Title: Canis lupus Uncharacterized protein (MME)

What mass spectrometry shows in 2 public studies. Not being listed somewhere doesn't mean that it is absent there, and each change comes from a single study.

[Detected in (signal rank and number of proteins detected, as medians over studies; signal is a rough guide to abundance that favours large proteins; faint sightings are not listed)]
mammary tumor — rank 290 of 2000 (1 study)

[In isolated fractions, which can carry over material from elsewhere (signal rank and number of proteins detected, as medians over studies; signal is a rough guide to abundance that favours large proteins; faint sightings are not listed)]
duodenum, mucus — rank 150 of 3300 (1 study)
jejunum, mucus — rank 170 of 3500 (1 study)
cecum, mucus — rank 690 of 2700 (1 study)
ileum, mucus — rank 880 of 3100 (1 study)

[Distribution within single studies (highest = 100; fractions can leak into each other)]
duodenum mucus 100, jejunum mucus 67, cecum mucus 11, ileum mucus 7, down to proximal colon mucus 1

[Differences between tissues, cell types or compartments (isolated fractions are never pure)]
gastrointestinal mucus from dogs; proximal colon vs jejunum: 58x lower (n=2)